**hslU (ATP-dependent protease ATPase subunit HslU) in Staphylococcus aureus**

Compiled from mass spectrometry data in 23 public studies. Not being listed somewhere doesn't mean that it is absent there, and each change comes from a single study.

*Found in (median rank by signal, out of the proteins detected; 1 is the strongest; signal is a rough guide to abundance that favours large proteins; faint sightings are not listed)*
cultured cells; rank 330 of 1300 (22 studies, middle half 260 to 380)

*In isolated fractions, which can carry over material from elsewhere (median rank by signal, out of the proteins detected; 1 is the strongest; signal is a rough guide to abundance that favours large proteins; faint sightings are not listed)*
cultured cells, cell surface; rank 77 of 560 (1 study)
cultured cells, culture medium; rank 410 of 1400 (1 study)

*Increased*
ciprofloxacin-resistant Staphylococcus aureus (strain NCTC 8325 background); A549 cell infection environment vs TSB medium: 1.6-fold (n=3)
Staphylococcus aureus JE2 (MRSA) cultures grown on agar; growth on bovine serum vs growth on BHI: 1.7-fold (n=5)
Staphylococcus aureus JE2 (MRSA) cultures grown on agar; growth in milk vs growth on BHI: 1.8-fold (n=5)

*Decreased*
Staphylococcus aureus USA300 LAC wild-type cells grown in TSB; 500 µM 2,2-dipyridyl (6 h) vs untreated: 1.6-fold (n=3)
secreted proteins from Staphylococcus aureus USA300 LAC cultures grown in TSB; 6 h vs 3 h of growth: 2.5-fold (n=4)